## Saccharomyces cerevisiae Uncharacterized membrane protein YDL218W (YDL218W)

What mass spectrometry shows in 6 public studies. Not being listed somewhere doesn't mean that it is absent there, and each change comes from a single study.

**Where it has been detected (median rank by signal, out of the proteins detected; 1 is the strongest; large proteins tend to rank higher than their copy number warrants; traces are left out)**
colonies [#1500 of 2500 (1 study)]

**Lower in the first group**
psr1 psr2 double deletion vs wild type — Saccharomyces cerevisiae P1 strain colonies grown 4 days on GMA medium — 3.3x (n=3)
glycerol-evolved clones vs parental strain, grown in the glycerol evolution medium — diploid wine yeast Saccharomyces cerevisiae cultures grown in the glycerol evolution medium (glycerol, phenylalanine, threonine) — 15x (n=3)
pho81 deletion vs wild type, both under phosphate starvation — Saccharomyces cerevisiae W303-derived yeast cells — 9.7x (n=3)
atg13 pho81 double deletion vs wild type, both under phosphate starvation — Saccharomyces cerevisiae W303-derived yeast cells — 8.7x (n=3)
atg13 pho81 double deletion vs wild type, both under nitrogen starvation — Saccharomyces cerevisiae W303-derived yeast cells — quantified only in WT N-starved (n=3)
oleate vs glucose as carbon source — whole cells of Saccharomyces cerevisiae strain BY4741 — 21x (n=4)

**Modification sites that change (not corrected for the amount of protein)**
S299 phosphorylation (Q07629): 8 days of starvation vs exponential growth, both untreated — Saccharomyces cerevisiae cells grown in SD medium — quantified only in day 8 untreated (n=3)
S305 phosphorylation (Q07629): nitrogen starvation vs exponential growth, wild type — Saccharomyces cerevisiae wild-type cells grown in synthetic dextrose complete medium — 2.3x higher (n=6)